## aspartate carbamoyltransferase regulatory subunit (pyrI), Salmonella enterica

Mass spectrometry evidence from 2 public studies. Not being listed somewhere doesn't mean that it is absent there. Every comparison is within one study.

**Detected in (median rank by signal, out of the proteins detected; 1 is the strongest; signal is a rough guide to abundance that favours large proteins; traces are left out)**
cultured cells [#800 of 1600 (2 studies, 440 to 1200)]

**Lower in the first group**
Salmonella enterica serovar Typhimurium SL1344 cultures grown in LB 0.3 M NaCl for 4 h; 1 mM indole vs mock: 1.7x (n=4)
Salmonella enterica serovar Typhimurium SL1344 cultures grown in LB 0.3 M NaCl for 4 h; 1 mM 3-methylindole vs mock: 1.9x (n=4)
Salmonella enterica serovar Typhimurium SL1344 cultures grown in LB 0.3 M NaCl for 4 h; 1 mM 6-methylindole vs mock: 1.8x (n=4)
Salmonella enterica serovar Typhimurium SL1344 cultures grown in LB 0.3 M NaCl for 4 h; 0.25 mM 7-methylindole vs mock: 1.3x (n=4)
Salmonella enterica serovar Typhimurium SL1344 cultures grown in LB 0.3 M NaCl for 4 h; 1 mM 7-methylindole vs mock: 2.4x (n=4)